## pmpR, Transcriptional regulatory protein PmpR, Pseudomonas aeruginosa

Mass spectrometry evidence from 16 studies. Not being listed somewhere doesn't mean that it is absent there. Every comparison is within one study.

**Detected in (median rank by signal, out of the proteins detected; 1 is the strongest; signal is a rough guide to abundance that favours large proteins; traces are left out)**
* cultured cells (Pseudomonas aeruginosa with Pseudomonas phage WCHPA-P1) [rank 360 of 3400 (1 study)]
* cultured cells (Pseudomonas aeruginosa with Pseudomonas phage phiKZ) [rank 340 of 3000 (2 studies, 240 to 440)]
* cultured cells [rank 650 of 2800 (11 studies, middle half 470 to 1000)]
* intracellular in epithelial cells (Pseudomonas aeruginosa with Homo sapiens) [rank 1200 of 4200 (1 study)]

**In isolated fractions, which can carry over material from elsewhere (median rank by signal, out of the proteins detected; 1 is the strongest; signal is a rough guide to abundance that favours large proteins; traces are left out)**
* cultured cells, membranes [rank 280 of 3600 (1 study)]
* cultured cells, soluble fraction [rank 400 of 2200 (1 study)]

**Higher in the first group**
* 10 µM D3 vs DMSO — Pseudomonas aeruginosa PAO1 cells — 5× (n=4)

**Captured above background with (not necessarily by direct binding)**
* heme probe IW02 vs DMSO — probe-labelled, biotin-enriched proteins from Pseudomonas aeruginosa PAO1 cells — 2.4× (n=4)